# FAF2 (Fas associated factor family member 2), Chlorocebus sabaeus

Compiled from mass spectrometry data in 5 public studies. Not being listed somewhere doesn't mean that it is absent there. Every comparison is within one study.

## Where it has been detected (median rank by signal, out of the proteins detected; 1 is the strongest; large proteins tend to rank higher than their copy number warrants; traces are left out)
- COS-7 cells	#1600 of 7900 (1 study)
- Vero E6 cells (Chlorocebus sabaeus with Severe acute respiratory syndrome coronavirus 2)	#1500 of 4300 (4 studies, 1000 to 2600)
- Vero E6 cells	#2200 of 5100 (2 studies, 1500 to 2800)